# NCU00579, Oxysterol binding protein 1, variant, Neurospora crassa

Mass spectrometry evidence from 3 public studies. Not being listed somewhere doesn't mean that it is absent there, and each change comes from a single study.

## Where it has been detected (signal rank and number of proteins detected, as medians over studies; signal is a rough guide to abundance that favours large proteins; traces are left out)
conidia	rank 650 of 3600 (1 study)
mycelium	rank 870 of 3600 (1 study)
cultured cells	rank 1200 of 3200 (2 studies, 920 to 1500)